**DFNA5, HGNC Symbol in Bos taurus [ENSBTAP00000020371]**

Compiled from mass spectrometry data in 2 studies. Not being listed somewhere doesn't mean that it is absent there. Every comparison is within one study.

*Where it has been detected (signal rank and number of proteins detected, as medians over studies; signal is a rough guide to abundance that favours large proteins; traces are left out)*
- testis; rank 1500 of 4400 (1 study)
- peripheral blood lymphocytes; rank 1000 of 1900 (1 study)

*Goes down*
- pokeweed mitogen (48 h) vs unstimulated, in BNP immune deviant cows — peripheral blood lymphocytes of cows whose calves had bovine neonatal pancytopenia (immune deviant phenotype) — 5.7× (n=2)